**PC 17:1_20:4**

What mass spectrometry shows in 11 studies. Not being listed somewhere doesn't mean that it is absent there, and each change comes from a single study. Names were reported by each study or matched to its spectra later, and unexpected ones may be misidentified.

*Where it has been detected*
* liver (Mus musculus); 3 studies
* 17CM98 cells (Canis lupus familiaris); 1 study
* Abram cells (Canis lupus familiaris); 1 study
* Angus cells (Canis lupus familiaris); 1 study
* Bliley cells (Canis lupus familiaris); 1 study
* C2 cells (Canis lupus familiaris); 1 study
* CML10C2 cells (Canis lupus familiaris); 1 study
* CML6M cells (Canis lupus familiaris); 1 study
* CMT12 cells (Canis lupus familiaris); 1 study
* CMT27 cells (Canis lupus familiaris); 1 study
* CTAC cells (Canis lupus familiaris); 1 study
* Cindy-HSA cells (Canis lupus familiaris); 1 study
* DH82 cells (Canis lupus familiaris); 1 study
* Den-HSA cells (Canis lupus familiaris); 1 study
* Gracie cells (Canis lupus familiaris); 1 study
* HMPOS cells (Canis lupus familiaris); 1 study
* Kinsey cells (Canis lupus familiaris); 1 study
* Moresco cells (Canis lupus familiaris); 1 study
* Nike cells (Canis lupus familiaris); 1 study
* OS24 cells (Canis lupus familiaris); 1 study
* OSA8 cells (Canis lupus familiaris); 1 study
* PARKS cells (Canis lupus familiaris); 1 study
* SB cells (Canis lupus familiaris); 1 study
* STSA-1 cells (Canis lupus familiaris); 1 study
* Tyler1 cells (Canis lupus familiaris); 1 study
* Yamane cells (Canis lupus familiaris); 1 study
* A375 cells (Homo sapiens); 1 study
* MIA PaCa-2 cells (Homo sapiens); 1 study
* Hep3B cells (Homo sapiens); 1 study
* RCC4 cells (Homo sapiens); 1 study
* dorsolateral prefrontal cortex (Homo sapiens); 1 study
* skeletal muscle (Mus musculus); 1 study
* blood plasma (Mus musculus); 1 study
* blood plasma (Rattus norvegicus); 1 study

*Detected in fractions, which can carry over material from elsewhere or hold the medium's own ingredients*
* skeletal muscle, mitochondria (Mus musculus); 1 study

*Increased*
* human A375 melanoma cells | vemurafenib-resistant vs parental | 2.8-fold (n=4)
* blood plasma of rats fed a low-fat control diet | after meal vs before meal, control low-fat diet | 2.7-fold (n=10)
* blood plasma of rats fed a high-fat diet vs blood plasma of rats fed a low-fat control diet | high-fat diet vs low-fat control diet, before meal | 3.8-fold (n=10)

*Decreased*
* human A375 melanoma cells | ranolazine vs no ranolazine, in vemurafenib-resistant cells | 1.7-fold (n=4)
* human Hep3B cells expressing wild-type PNPLA3 | oleic acid (24 h) vs basal medium, in wild-type PNPLA3 cells | 1.9-fold (n=12)
* human Hep3B cells expressing PNPLA3(I148M) | oleic acid (24 h) vs basal medium, in PNPLA3(I148M) cells | 1.9-fold (n=12)
* liver of 8-10 week old male C57BL/6J mice | Fads2 knockout vs wild type | 2-fold (n=3)